DG 42:4

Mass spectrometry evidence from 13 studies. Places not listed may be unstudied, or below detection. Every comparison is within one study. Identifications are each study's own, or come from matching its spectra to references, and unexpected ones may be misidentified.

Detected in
- sciatic nerve (Mus musculus)  2 studies
- frontal cortex (Homo sapiens)  1 study
- liver (Mus musculus)  1 study
- dorsal root ganglion (Mus musculus)  1 study
- blood plasma (Mus musculus)  1 study
- macrophages (Mus musculus)  1 study
- epididymal adipose tissue (Mus musculus)  1 study
- cerebral cortex (Mus musculus)  1 study
- kidney (Mus musculus)  1 study
- blood serum (Mus musculus)  1 study
- heart (Mus musculus)  1 study
- inguinal adipose tissue (Mus musculus)  1 study
- perigonadal adipose tissue (Mus musculus)  1 study
- brain (Mus musculus)  1 study
- distal colon (Rattus norvegicus)  1 study

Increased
- high-fat diet vs control diet, at 24 weeks, in blood plasma of male C57BL/6 mice: 2.8× (n=8)

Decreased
- CHCHD10 S55L mutant vs wild type, both on control diet, in heart of 75-day-old mice: 3.2× (n=8)